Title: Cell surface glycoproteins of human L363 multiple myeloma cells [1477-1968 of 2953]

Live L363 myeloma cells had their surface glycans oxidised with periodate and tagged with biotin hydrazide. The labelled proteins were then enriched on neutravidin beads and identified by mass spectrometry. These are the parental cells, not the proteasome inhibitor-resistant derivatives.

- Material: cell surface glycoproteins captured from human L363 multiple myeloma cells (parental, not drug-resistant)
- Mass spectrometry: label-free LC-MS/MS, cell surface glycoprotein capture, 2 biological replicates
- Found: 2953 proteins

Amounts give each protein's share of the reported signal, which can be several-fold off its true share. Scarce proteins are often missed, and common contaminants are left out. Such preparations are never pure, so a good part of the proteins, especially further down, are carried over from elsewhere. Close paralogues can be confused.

rank	gene	protein	amount (ppm)
1477	RCL1	RNA 3'-terminal phosphate cyclase-like protein	37
1478	NDUFB5	NADH dehydrogenase [ubiquinone] 1 beta subcomplex subunit 5, mitochondrial	37
1479	PML	Protein PML	37
1480	NDUFS4	NADH dehydrogenase [ubiquinone] iron-sulfur protein 4, mitochondrial	37
1481	NUP85	Nuclear pore complex protein Nup85	37
1482	STRAP	Serine-threonine kinase receptor-associated protein	37
1483	SAR1B	Small COPII coat GTPase SAR1B	37
1484	SLC5A3	Sodium/myo-inositol cotransporter	37
1485	SYNGR2	Synaptogyrin-2	37
1486	ZW10	Centromere/kinetochore protein zw10 homolog	37
1487	PPA2	Inorganic pyrophosphatase 2, mitochondrial	37
1488	TELO2	Telomere length regulation protein TEL2 homolog	37
1489	PPIG	Peptidyl-prolyl cis-trans isomerase G	36
1490	PSMA1	Proteasome subunit alpha type-1	36
1491	EIF2B3	Translation initiation factor eIF2B subunit gamma	36
1492	CUL5	Cullin-5	36
1493	NUP155	Nuclear pore complex protein Nup155	36
1494	TSPAN3	Tetraspanin-3	36
1495	EIF6	Eukaryotic translation initiation factor 6	36
1496	UQCRQ	Cytochrome b-c1 complex subunit 8	36
1497	ZNF281	Zinc finger protein 281	36
1498	MYCBP2	E3 ubiquitin-protein ligase MYCBP2	36
1499	OXA1L	Mitochondrial inner membrane protein OXA1L	36
1500	RPL39P5/RPL39	Putative ribosomal protein eL39-like 5	36
1501	FXR1	RNA-binding protein FXR1	36
1502	HMGB2	High mobility group protein B2	36
1503	NCEH1	Neutral cholesterol ester hydrolase 1	36
1504	BCS1L	Mitochondrial chaperone BCS1	36
1505	STRBP	Spermatid perinuclear RNA-binding protein	36
1506	PGRMC1	Membrane-associated progesterone receptor component 1	36
1507	TMEM263	Transmembrane protein 263	36
1508	NUDT21	Cleavage and polyadenylation specificity factor subunit 5	36
1509	TBCB	Tubulin-folding cofactor B	36
1510	NDRG3	Protein NDRG3	36
1511	SLC9A9	Sodium/hydrogen exchanger 9	35
1512	PI4KA	Phosphatidylinositol 4-kinase alpha	35
1513	MAP1S	Microtubule-associated protein 1S	35
1514	DDX27	Probable ATP-dependent RNA helicase DDX27	35
1515	BPNT2	Golgi-resident adenosine 3',5'-bisphosphate 3'-phosphatase	35
1516	UBAP2L	Ubiquitin-associated protein 2-like	35
1517	GALNT1	Polypeptide N-acetylgalactosaminyltransferase 1	35
1518	OLA1	Obg-like ATPase 1	35
1519	CD59	CD59 glycoprotein	35
1520	GLB1	Beta-galactosidase	35
1521	CORO7	Coronin-7	35
1522	UBE2M	NEDD8-conjugating enzyme Ubc12	35
1523	NASP	Nuclear autoantigenic sperm protein	35
1524	TMEM161A	Transmembrane protein 161A	35
1525	DCLK1	Serine/threonine-protein kinase DCLK1	35
1526	ANXA11	Annexin A11	35
1527	MELTF	Melanotransferrin	35
1528	GNA13	Guanine nucleotide-binding protein subunit alpha-13	35
1529	PDLIM3	PDZ and LIM domain protein 3	35
1530	EXOSC10	Exosome complex component 10	35
1531	MRPL19	Large ribosomal subunit protein bL19m	35
1532	SSR3	Translocon-associated protein subunit gamma	35
1533	PRORP	Mitochondrial ribonuclease P catalytic subunit	35
1534	ADCY6	Adenylate cyclase type 6	34
1535	POLR2H	DNA-directed RNA polymerases I, II, and III subunit RPABC3	34
1536	PAF1	RNA polymerase II-associated factor 1 homolog	34
1537	SEPTIN7	Septin-7	34
1538	TRRAP	Transformation/transcription domain-associated protein	34
1539	WARS1	Tryptophan--tRNA ligase, cytoplasmic	34
1540	SLC38A10	Solute carrier family 38 member 10	34
1541	RPL36AL	Ribosomal protein eL42-like	34
1542	UCHL5	Ubiquitin carboxyl-terminal hydrolase isozyme L5	34
1543	OSBP	Oxysterol-binding protein 1	34
1544	CHMP1B	Charged multivesicular body protein 1b	34
1545	ANP32B	Acidic leucine-rich nuclear phosphoprotein 32 family member B	34
1546	PRKACB	cAMP-dependent protein kinase catalytic subunit beta	34
1547	NME2/NME2P1	Nucleoside diphosphate kinase B	34
1548	IPO8	Importin-8	34
1549	CCNT1	Cyclin-T1	34
1550	BZW1	eIF5-mimic protein 2	34
1551	NEK7	Serine/threonine-protein kinase Nek7	34
1552	CDIPT	CDP-diacylglycerol--inositol 3-phosphatidyltransferase	34
1553	REPIN1	DNA-binding protein REPIN1	33
1554	PFAS	Phosphoribosylformylglycinamidine synthase	33
1555	PBRM1	Protein polybromo-1	33
1556	EXOC4	Exocyst complex component 4	33
1557	ZNF207	BUB3-interacting and GLEBS motif-containing protein ZNF207	33
1558	YY1	Transcriptional repressor protein YY1	33
1559	ALG8	Dolichyl pyrophosphate Glc1Man9GlcNAc2 alpha-1,3-glucosyltransferase	33
1560	ZBTB38	Zinc finger and BTB domain-containing protein 38	33
1561	XPR1	Solute carrier family 53 member 1	33
1562	FANCI	Fanconi anemia group I protein	33
1563	NANS	N-acetylneuraminate-9-phosphate synthase	33
1564	CDC5L	Cell division cycle 5-like protein	33
1565	KDM2A	Lysine-specific demethylase 2A	33
1566	HNRNPDL	Heterogeneous nuclear ribonucleoprotein D-like	33
1567	TNFRSF13B	Tumor necrosis factor receptor superfamily member 13B	33
1568	ACTL6A	Actin-like protein 6A	33
1569	ARL6IP4	ADP-ribosylation factor-like protein 6-interacting protein 4	33
1570	NDC1	Nucleoporin NDC1	33
1571	IDE	Insulin-degrading enzyme	32
1572	CMPK1	UMP-CMP kinase	32
1573	EIF2B2	Translation initiation factor eIF2B subunit beta	32
1574	SNRPG/SNRPGP15	Small nuclear ribonucleoprotein G	32
1575	STING1	Stimulator of interferon genes protein	32
1576	CPSF7	Cleavage and polyadenylation specificity factor subunit 7	32
1577	MAP4	Microtubule-associated protein 4	32
1578	MIA3	Transport and Golgi organization protein 1 homolog	32
1579	JAK3	Tyrosine-protein kinase JAK3	32
1580	ATP2B1	Plasma membrane calcium-transporting ATPase 1	32
1581	PCMTD1	Protein-L-isoaspartate O-methyltransferase domain-containing protein 1	32
1582	MTX1	Metaxin-1	32
1583	PSPC1	Paraspeckle component 1	32
1584	GEMIN4	Gem-associated protein 4	32
1585	SEMA6D	Semaphorin-6D	32
1586	BYSL	Bystin	32
1587	KNTC1	Kinetochore-associated protein 1	32
1588	PAFAH1B3	Platelet-activating factor acetylhydrolase IB subunit alpha1	32
1589	PNPLA6	Patatin-like phospholipase domain-containing protein 6	32
1590	ALG6	Dolichyl pyrophosphate Man9GlcNAc2 alpha-1,3-glucosyltransferase	32
1591	CPSF3	Cleavage and polyadenylation specificity factor subunit 3	32
1592	SAP18	Histone deacetylase complex subunit SAP18	32
1593	MRPL20	Large ribosomal subunit protein bL20m	32
1594	POLR2E	DNA-directed RNA polymerases I, II, and III subunit RPABC1	32
1595	PUM1	Pumilio homolog 1	32
1596	CBX5	Chromobox protein homolog 5	31
1597	PRPS2	Ribose-phosphate pyrophosphokinase 2	31
1598	IDH1	Isocitrate dehydrogenase [NADP] cytoplasmic	31
1599	DDX28	Probable ATP-dependent RNA helicase DDX28	31
1600	PDK1	[Pyruvate dehydrogenase (acetyl-transferring)] kinase isozyme 1, mitochondrial	31
1601	COG4	Conserved oligomeric Golgi complex subunit 4	31
1602	TMEM11	Transmembrane protein 11, mitochondrial	31
1603	GUSB	Beta-glucuronidase	31
1604	CPSF1	Cleavage and polyadenylation specificity factor subunit 1	31
1605	ARPC1B	Actin-related protein 2/3 complex subunit 1B	31
1606	CDK11B/CDK11A	Cyclin-dependent kinase 11B	31
1607	PMVK	Phosphomevalonate kinase	31
1608	LYN	Tyrosine-protein kinase Lyn	31
1609	ARID1A	AT-rich interactive domain-containing protein 1A	31
1610	MRPS30	Large ribosomal subunit protein mL65	31
1611	AKR1A1	Aldo-keto reductase family 1 member A1	31
1612	HSD17B11	Estradiol 17-beta-dehydrogenase 11	31
1613	SIN3A	Paired amphipathic helix protein Sin3a	31
1614	EIF4A2	Eukaryotic initiation factor 4A-II	31
1615	MRPL39	Large ribosomal subunit protein mL39	31
1616	DIP2B	Disco-interacting protein 2 homolog B	31
1617	MAP2K7	Dual specificity mitogen-activated protein kinase kinase 7	31
1618	NQO1	NAD(P)H dehydrogenase [quinone] 1	31
1619	COPZ1	Coatomer subunit zeta-1	31
1620	HTATIP2	Protein HTATIP2	31
1621	BOP1	Ribosome biogenesis protein BOP1	31
1622	PSMA3	Proteasome subunit alpha type-3	30
1623	EMC2	ER membrane protein complex subunit 2	30
1624	EPB41L2	Band 4.1-like protein 2	30
1625	THOC1	THO complex subunit 1	30
1626	HTATSF1	17S U2 SnRNP complex component HTATSF1	30
1627	RAC1/RAC3	Ras-related C3 botulinum toxin substrate 1	30
1628	ATP6V0A2	V-type proton ATPase 116 kDa subunit a 2	30
1629	TPP1	Tripeptidyl-peptidase 1	30
1630	ATP6AP2	Renin receptor	30
1631	NDUFB6	NADH dehydrogenase [ubiquinone] 1 beta subcomplex subunit 6	30
1632	ZNF512	Zinc finger protein 512	30
1633	RIC8A	Chaperone Ric-8A	30
1634	PCID2	PCI domain-containing protein 2	30
1635	ALG3	Dol-P-Man:Man(5)GlcNAc(2)-PP-Dol alpha-1,3-mannosyltransferase	30
1636	PSMD4	26S proteasome non-ATPase regulatory subunit 4	30
1637	PTRH2	Peptidyl-tRNA hydrolase 2, mitochondrial	30
1638	TTLL12	Tubulin--tyrosine ligase-like protein 12	30
1639	ABCA1	Phospholipid-transporting ATPase ABCA1	30
1640	MRPL22	Large ribosomal subunit protein uL22m	30
1641	MTPAP	Poly(A) RNA polymerase, mitochondrial	30
1642	NDUFB1	NADH dehydrogenase [ubiquinone] 1 beta subcomplex subunit 1	30
1643	GAPVD1	GTPase-activating protein and VPS9 domain-containing protein 1	30
1644	UBE2G2	Ubiquitin-conjugating enzyme E2 G2	30
1645	RAB43	Ras-related protein Rab-43	30
1646	MICOS13	MICOS complex subunit MIC13	30
1647	PANX1	Pannexin-1	30
1648	MRPL49	Large ribosomal subunit protein mL49	29
1649	ZFC3H1	Zinc finger C3H1 domain-containing protein	29
1650	PRPSAP2	Phosphoribosyl pyrophosphate synthase-associated protein 2	29
1651	GYS1	Glycogen [starch] synthase, muscle	29
1652	GTF3C4	General transcription factor 3C polypeptide 4	29
1653	DRG1	Developmentally-regulated GTP-binding protein 1	29
1654	ELMO1	Engulfment and cell motility protein 1	29
1655	AQR	RNA helicase aquarius	29
1656	KIF5B	Kinesin-1 heavy chain	29
1657	TGOLN2	Trans-Golgi network integral membrane protein 2	29
1658	SCFD1	Sec1 family domain-containing protein 1	29
1659	ZC3H11A	Zinc finger CCCH domain-containing protein 11A	29
1660	CRTAP	Cartilage-associated protein	29
1661	PSMD8	26S proteasome non-ATPase regulatory subunit 8	29
1662	RRP9	U3 small nucleolar RNA-interacting protein 2	29
1663	FYTTD1	UAP56-interacting factor	29
1664	PDLIM1	PDZ and LIM domain protein 1	29
1665	MRPS7	Small ribosomal subunit protein uS7m	29
1666	RNF149	E3 ubiquitin-protein ligase RNF149	29
1667	RRAGA/RRAGB	Ras-related GTP-binding protein A	29
1668	KIF13B	Kinesin-like protein KIF13B	29
1669	BAG6	Large proline-rich protein BAG6	29
1670	CDC23	Cell division cycle protein 23 homolog	29
1671	CORO1C	Coronin-1C	29
1672	AHCYL1	S-adenosylhomocysteine hydrolase-like protein 1	29
1673	FKBP11	Peptidyl-prolyl cis-trans isomerase FKBP11	29
1674	PIGG	GPI ethanolamine phosphate transferase 2, catalytic subunit	29
1675	GAR1	H/ACA ribonucleoprotein complex subunit 1	28
1676	PDCD6	Programmed cell death protein 6	28
1677	NHP2	H/ACA ribonucleoprotein complex subunit 2	28
1678	DCK	Deoxycytidine kinase	28
1679	MAP2K3	Dual specificity mitogen-activated protein kinase kinase 3	28
1680	NDUFB8	NADH dehydrogenase [ubiquinone] 1 beta subcomplex subunit 8, mitochondrial	28
1681	CPSF6	Cleavage and polyadenylation specificity factor subunit 6	28
1682	DDI2	Protein DDI1 homolog 2	28
1683	NME3	Nucleoside diphosphate kinase 3	28
1684	EPB41	Protein 4.1	28
1685	TPST2	Protein-tyrosine sulfotransferase 2	28
1686	IL1RAP	Interleukin-1 receptor accessory protein	28
1687	ADAM15	Disintegrin and metalloproteinase domain-containing protein 15	28
1688	RB1	Retinoblastoma-associated protein	28
1689	OSGEP	tRNA N6-adenosine threonylcarbamoyltransferase	28
1690	ALDH16A1	Aldehyde dehydrogenase family 16 member A1	28
1691	GMPPB	Mannose-1-phosphate guanylyltransferase catalytic subunit beta	28
1692	MRPL12	Large ribosomal subunit protein bL12m	28
1693	NHERF1	Na(+)/H(+) exchange regulatory cofactor NHE-RF1	28
1694	SNRPF	Small nuclear ribonucleoprotein F	28
1695	BCORL1	BCL-6 corepressor-like protein 1	28
1696	COG1	Conserved oligomeric Golgi complex subunit 1	28
1697	IRAK1	Interleukin-1 receptor-associated kinase 1	28
1698	MYO6	Unconventional myosin-VI	28
1699	TP53BP1	TP53-binding protein 1	28
1700	UGDH	UDP-glucose 6-dehydrogenase	28
1701	MYO9B	Unconventional myosin-IXb	28
1702	DNASE1L1	Deoxyribonuclease-1-like 1	28
1703	URB2	Unhealthy ribosome biogenesis protein 2 homolog	28
1704	GNS	N-acetylglucosamine-6-sulfatase	28
1705	PELP1	Proline-, glutamic acid- and leucine-rich protein 1	28
1706	VAC14	Protein VAC14 homolog	28
1707	CHMP1A	Charged multivesicular body protein 1a	27
1708	ABHD12	Lysophosphatidylserine lipase ABHD12	27
1709	DECR2	Peroxisomal 2,4-dienoyl-CoA reductase [(3E)-enoyl-CoA-producing]	27
1710	MTOR	Serine/threonine-protein kinase mTOR	27
1711	ANKH	Mineralization regulator ANKH	27
1712	ASCC3	Activating signal cointegrator 1 complex subunit 3	27
1713	FLNB	Filamin-B	27
1714	GATAD2B	Transcriptional repressor p66-beta	27
1715	AURKB	Aurora kinase B	27
1716	NUCB2	Nucleobindin-2	27
1717	CYBC1	Cytochrome b-245 chaperone 1	27
1718	TYK2	Non-receptor tyrosine-protein kinase TYK2	27
1719	TMX4	Thioredoxin-related transmembrane protein 4	27
1720	PLAA	Phospholipase A-2-activating protein	27
1721	YIF1A	Protein YIF1A	27
1722	TIMM21	Mitochondrial import inner membrane translocase subunit Tim21	27
1723	ADAM9	Disintegrin and metalloproteinase domain-containing protein 9	27
1724	LAMTOR1	Ragulator complex protein LAMTOR1	27
1725	RMDN3	Regulator of microtubule dynamics protein 3	27
1726	BTN3A2	Butyrophilin subfamily 3 member A2	27
1727	NPM3	Nucleoplasmin-3	27
1728	RARS2	Probable arginine--tRNA ligase, mitochondrial	27
1729	MBD2	Methyl-CpG-binding domain protein 2	27
1730	ABCA7	Phospholipid-transporting ATPase ABCA7	27
1731	SEC61B	Protein transport protein Sec61 subunit beta	26
1732	ACADM	Medium-chain specific acyl-CoA dehydrogenase, mitochondrial	26
1733	ACOT13	Acyl-coenzyme A thioesterase 13	26
1734	CHTOP	Chromatin target of PRMT1 protein	26
1735	SEMA4D	Semaphorin-4D	26
1736	SORD	Sorbitol dehydrogenase	26
1737	MAN2B1	Lysosomal alpha-mannosidase	26
1738	ATP5MF	ATP synthase F(0) complex subunit f, mitochondrial	26
1739	FAM171A1	Protein FAM171A1	26
1740	NOP10	H/ACA ribonucleoprotein complex subunit 3	26
1741	CLPP	ATP-dependent Clp protease proteolytic subunit, mitochondrial	26
1742	ADSL	Adenylosuccinate lyase	26
1743	PSME1	Proteasome activator complex subunit 1	26
1744	ZNF384	Zinc finger protein 384	26
1745	CBR1	Carbonyl reductase [NADPH] 1	26
1746	UBE4A	Ubiquitin conjugation factor E4 A	26
1747	TBK1	Serine/threonine-protein kinase TBK1	26
1748	ITGA3	Integrin alpha-3	26
1749	NCAPG	Condensin complex subunit 3	26
1750	GALNT7	N-acetylgalactosaminyltransferase 7	26
1751	DNM1L	Dynamin-1-like protein	26
1752	CLCN7	H(+)/Cl(-) exchange transporter 7	26
1753	TXNDC15	Thioredoxin domain-containing protein 15	26
1754	MBNL1/MBNL2	Muscleblind-like protein 1	26
1755	EPHX1	Epoxide hydrolase 1	26
1756	AK2	Adenylate kinase 2, mitochondrial	26
1757	MRPS27	Small ribosomal subunit protein mS27	26
1758	PMM2	Phosphomannomutase 2	26
1759	MYO18A	Unconventional myosin-XVIIIa	26
1760	TFIP11	Tuftelin-interacting protein 11	26
1761	DHCR24	Delta(24)-sterol reductase	26
1762	LMBRD2	G-protein coupled receptor-associated protein LMBRD2	26
1763	SOAT1	Sterol O-acyltransferase 1	26
1764	S1PR2	Sphingosine 1-phosphate receptor 2	25
1765	RPS28	Small ribosomal subunit protein eS28	25
1766	VAMP7	Vesicle-associated membrane protein 7	25
1767	EIF3H	Eukaryotic translation initiation factor 3 subunit H	25
1768	KIF22	Kinesin-like protein KIF22	25
1769	POLR1E	DNA-directed RNA polymerase I subunit RPA49	25
1770	NDUFAF2	NADH dehydrogenase [ubiquinone] 1 alpha subcomplex assembly factor 2	25
1771	DAP3	Small ribosomal subunit protein mS29	25
1772	PPP6R3	Serine/threonine-protein phosphatase 6 regulatory subunit 3	25
1773	TOR1B	Torsin-1B	25
1774	ANKRD28	Serine/threonine-protein phosphatase 6 regulatory ankyrin repeat subunit A	25
1775	GPS1	COP9 signalosome complex subunit 1	25
1776	PPP6R1	Serine/threonine-protein phosphatase 6 regulatory subunit 1	25
1777	TMEM41B	Transmembrane protein 41B	25
1778	INHBE	Inhibin beta E chain	25
1779	ACADVL	Very long-chain specific acyl-CoA dehydrogenase, mitochondrial	25
1780	OXSR1	Serine/threonine-protein kinase OSR1	25
1781	MCU	Calcium uniporter protein, mitochondrial	25
1782	DSG2	Desmoglein-2	25
1783	VCAM1	Vascular cell adhesion protein 1	25
1784	NSUN5	28S rRNA (cytosine-C(5))-methyltransferase	25
1785	TCERG1	Transcription elongation regulator 1	25
1786	DTYMK	Thymidylate kinase	25
1787	MRPS14	Small ribosomal subunit protein uS14m	25
1788	ATP11A	Phospholipid-transporting ATPase IH	25
1789	ATP5MK	ATP synthase F(0) complex subunit k, mitochondrial	25
1790	CAP1	Adenylyl cyclase-associated protein 1	25
1791	EXOC1	Exocyst complex component 1	25
1792	CLIC4	Chloride intracellular channel protein 4	25
1793	KIAA1217	Sickle tail protein homolog	25
1794	EXOC2	Exocyst complex component 2	25
1795	SCP2	Sterol carrier protein 2	25
1796	NUP62	Nuclear pore glycoprotein p62	25
1797	POLD1	DNA polymerase delta catalytic subunit	25
1798	PSIP1	PC4 and SFRS1-interacting protein	25
1799	IPO11	Importin-11	25
1800	RASAL3	RAS protein activator like-3	24
1801	EWSR1	RNA-binding protein EWS	24
1802	FASTKD2	FAST kinase domain-containing protein 2, mitochondrial	24
1803	MEF2C	Myocyte-specific enhancer factor 2C	24
1804	POLDIP2	Polymerase delta-interacting protein 2	24
1805	SRI	Sorcin	24
1806	PRKD3	Serine/threonine-protein kinase D3	24
1807	RBM22	Pre-mRNA-splicing factor RBM22	24
1808	PPP3CA/PPP3CB	Protein phosphatase 3 catalytic subunit alpha	24
1809	SENP3	Sentrin-specific protease 3	24
1810	ARL8A	ADP-ribosylation factor-like protein 8A	24
1811	NUP153	Nuclear pore complex protein Nup153	24
1812	UBE3A	Ubiquitin-protein ligase E3A	24
1813	ATAD2	ATPase family AAA domain-containing protein 2	24
1814	NEU1	Sialidase-1	24
1815	TWF2	Twinfilin-2	24
1816	CARS2	Probable cysteine--tRNA ligase, mitochondrial	24
1817	AP1B1	AP-1 complex subunit beta-1	24
1818	SUN1	SUN domain-containing protein 1	24
1819	TIMMDC1	Complex I assembly factor TIMMDC1, mitochondrial	24
1820	ARG1	Arginase-1	24
1821	PPT1	Palmitoyl-protein thioesterase 1	24
1822	U2AF2	Splicing factor U2AF 65 kDa subunit	24
1823	MRPL28	Large ribosomal subunit protein bL28m	24
1824	DBT	Lipoamide acyltransferase component of branched-chain alpha-keto acid dehydrogenase complex, mitochondrial	24
1825	RTN4RL2	Reticulon-4 receptor-like 2	24
1826	SLAIN1	SLAIN motif-containing protein 1	24
1827	LARS2	Leucine--tRNA ligase, mitochondrial	24
1828	PRKAR2A	cAMP-dependent protein kinase type II-alpha regulatory subunit	24
1829	SPTLC2	Serine palmitoyltransferase 2	24
1830	INTS3	Integrator complex subunit 3	24
1831	CPSF2	Cleavage and polyadenylation specificity factor subunit 2	24
1832	MED23	Mediator of RNA polymerase II transcription subunit 23	24
1833	USP10	Ubiquitin carboxyl-terminal hydrolase 10	23
1834	ADCY9	Adenylate cyclase type 9	23
1835	UQCR10	Cytochrome b-c1 complex subunit 9	23
1836	PTPMT1	Phosphatidylglycerophosphatase and protein-tyrosine phosphatase 1	23
1837	GK/GK3	Glycerol kinase	23
1838	VPS28	Vacuolar protein sorting-associated protein 28 homolog	23
1839	SF3B5	Splicing factor 3B subunit 5	23
1840	PPM1G	Protein phosphatase 1G	23
1841	IFI30	Gamma-interferon-inducible lysosomal thiol reductase	23
1842	CSNK2B	Casein kinase II subunit beta	23
1843	AARS2	Alanine--tRNA ligase, mitochondrial	23
1844	TALDO1	Transaldolase	23
1845	FKBP2	Peptidyl-prolyl cis-trans isomerase FKBP2	23
1846	GGH	Gamma-glutamyl hydrolase	23
1847	HK2	Hexokinase-2	23
1848	SGPL1	Sphingosine-1-phosphate lyase 1	23
1849	HINT2	Adenosine 5'-monophosphoramidase HINT2	23
1850	GNB2	Guanine nucleotide-binding protein G(I)/G(S)/G(T) subunit beta-2	23
1851	PECAM1	Platelet endothelial cell adhesion molecule	23
1852	SRP54	Signal recognition particle subunit SRP54	23
1853	HSDL1	Inactive hydroxysteroid dehydrogenase-like protein 1	23
1854	SLCO4A1	Solute carrier organic anion transporter family member 4A1	23
1855	ITPR3	Inositol 1,4,5-trisphosphate-gated calcium channel ITPR3	23
1856	ATP1A4	Sodium/potassium-transporting ATPase subunit alpha-4	23
1857	PCDH9	Protocadherin-9	23
1858	NOB1	RNA-binding protein NOB1	23
1859	SLC9A7	Sodium/hydrogen exchanger 7	22
1860	APOBEC3B/APOBEC3A	DNA dC->dU-editing enzyme APOBEC-3B	22
1861	PPP6C	Serine/threonine-protein phosphatase 6 catalytic subunit	22
1862	LCLAT1	Lysocardiolipin acyltransferase 1	22
1863	YWHAH	14-3-3 protein eta	22
1864	PHPT1	14 kDa phosphohistidine phosphatase	22
1865	PRKAR1A	cAMP-dependent protein kinase type I-alpha regulatory subunit	22
1866	APEX1	DNA repair nuclease/redox regulator APEX1	22
1867	IGSF3	Immunoglobulin superfamily member 3	22
1868	LIME1	Lck-interacting transmembrane adapter 1	22
1869	COPS4	COP9 signalosome complex subunit 4	22
1870	PSMA4	Proteasome subunit alpha type-4	22
1871	LRFN1	Leucine-rich repeat and fibronectin type III domain-containing protein 1	22
1872	NUBP2	Cytosolic Fe-S cluster assembly factor NUBP2	22
1873	PPAN	Suppressor of SWI4 1 homolog	22
1874	NEPRO	Nucleolus and neural progenitor protein	22
1875	CCM2	Cerebral cavernous malformations 2 protein	22
1876	RHBDF2	Inactive rhomboid protein 2	22
1877	PBXIP1	Pre-B-cell leukemia transcription factor-interacting protein 1	22
1878	ALG2	Alpha-1,3/1,6-mannosyltransferase ALG2	22
1879	CHD1	Chromodomain-helicase-DNA-binding protein 1	22
1880	NCBP1	Nuclear cap-binding protein subunit 1	22
1881	POLR1B	DNA-directed RNA polymerase I subunit RPA2	22
1882	GRPEL1	GrpE protein homolog 1, mitochondrial	22
1883	SF3A2	Splicing factor 3A subunit 2	22
1884	ARHGDIA	Rho GDP-dissociation inhibitor 1	22
1885	CLN3	Battenin	22
1886	EIF4G2	Eukaryotic translation initiation factor 4 gamma 2	22
1887	WDHD1	WD repeat and HMG-box DNA-binding protein 1	22
1888	VIRMA	Protein virilizer homolog	22
1889	FAM20B	Glycosaminoglycan xylosylkinase	22
1890	FKBP5	Peptidyl-prolyl cis-trans isomerase FKBP5	22
1891	EXOC3	Exocyst complex component 3	22
1892	ANO9	Anoctamin-9	22
1893	SNAP23	Synaptosomal-associated protein 23	22
1894	WWP1	NEDD4-like E3 ubiquitin-protein ligase WWP1	22
1895	DUSP23	Dual specificity protein phosphatase 23	21
1896	DAD1	Dolichyl-diphosphooligosaccharide--protein glycosyltransferase subunit DAD1	21
1897	GHDC	GH3 domain-containing protein	21
1898	LRPAP1	Alpha-2-macroglobulin receptor-associated protein	21
1899	DDX50	ATP-dependent RNA helicase DDX50	21
1900	ARL8B	ADP-ribosylation factor-like protein 8B	21
1901	BOLA2	BolA-like protein 2	21
1902	OVOS2	Ovostatin homolog 2	21
1903	MRPL17	Large ribosomal subunit protein bL17m	21
1904	POM121C	Nuclear envelope pore membrane protein POM 121C	21
1905	ERBIN	Erbin	21
1906	DCAF8	DDB1- and CUL4-associated factor 8	21
1907	NEK9	Serine/threonine-protein kinase Nek9	21
1908	MTX2	Metaxin-2	21
1909	NOM1	Nucleolar MIF4G domain-containing protein 1	21
1910	ABCC5	ATP-binding cassette sub-family C member 5	21
1911	BMS1	Ribosome biogenesis protein BMS1 homolog	21
1912	ZNF638	Zinc finger protein 638	21
1913	TAOK1	Serine/threonine-protein kinase TAO1	21
1914	P3H1	Prolyl 3-hydroxylase 1	21
1915	MYORG	Myogenesis-regulating glycosidase	21
1916	CAPRIN1	Caprin-1	21
1917	SLC25A40	Mitochondrial glutathione transporter SLC25A40	21
1918	TBC1D15	TBC1 domain family member 15	21
1919	XPO4	Exportin-4	21
1920	WDR77	Methylosome protein WDR77	21
1921	SEPTIN9	Septin-9	21
1922	TMCC3	Transmembrane and coiled-coil domain protein 3	21
1923	ALDH1B1	Aldehyde dehydrogenase X, mitochondrial	21
1924	PKP4	Plakophilin-4	21
1925	DEK	Protein DEK	21
1926	MRPS11	Small ribosomal subunit protein uS11m	21
1927	SREK1	Splicing regulatory glutamine/lysine-rich protein 1	21
1928	ACO1	Cytoplasmic aconitate hydratase	21
1929	DNPEP	Aspartyl aminopeptidase	21
1930	ADRM1	Proteasomal ubiquitin receptor ADRM1	21
1931	DDX52	Probable ATP-dependent RNA helicase DDX52	21
1932	UCK2	Uridine-cytidine kinase 2	21
1933	TMEM43	Transmembrane protein 43	21
1934	ARAF	Serine/threonine-protein kinase A-Raf	20
1935	SLC9A6	Sodium/hydrogen exchanger 6	20
1936	CHPF2	Chondroitin sulfate glucuronyltransferase	20
1937	NIBAN1	Protein Niban 1	20
1938	KPNA4	Importin subunit alpha-3	20
1939	ZNF24	Zinc finger protein 24	20
1940	RTF1	RNA polymerase-associated protein RTF1 homolog	20
1941	MRPS12	Small ribosomal subunit protein uS12m	20
1942	SLC19A2	Thiamine transporter 1	20
1943	PRRC1	Protein PRRC1	20
1944	HIGD1A	HIG1 domain family member 1A, mitochondrial	20
1945	SLC33A1	Acetyl-coenzyme A transporter 1	20
1946	CPNE1	Copine-1	20
1947	VASP	Vasodilator-stimulated phosphoprotein	20
1948	RUSF1	RUS family member 1	20
1949	TRABD	TraB domain-containing protein	20
1950	PRDX4	Peroxiredoxin-4	20
1951	RFC4	Replication factor C subunit 4	20
1952	DNTTIP2	Deoxynucleotidyltransferase terminal-interacting protein 2	20
1953	CNOT3	CCR4-NOT transcription complex subunit 3	20
1954	CTSD	Cathepsin D	20
1955	ADA	Adenosine deaminase	20
1956	DHFR/DHFR2	Dihydrofolate reductase	20
1957	LASP1	LIM and SH3 domain protein 1	20
1958	GPR107	Protein GPR107	20
1959	VPS51	Vacuolar protein sorting-associated protein 51 homolog	20
1960	PTPN23	Tyrosine-protein phosphatase non-receptor type 23	20
1961	BCKDHA	2-oxoisovalerate dehydrogenase subunit alpha, mitochondrial	20
1962	MRPL18	Large ribosomal subunit protein uL18m	20
1963	TMEM59	Transmembrane protein 59	20
1964	EIF4E	Eukaryotic translation initiation factor 4E	20
1965	PRCP	Lysosomal Pro-X carboxypeptidase	20
1966	ABHD16A	Phosphatidylserine lipase ABHD16A	20
1967	SCO2	Protein SCO2 homolog, mitochondrial	20
1968	POLR3A	DNA-directed RNA polymerase III subunit RPC1	20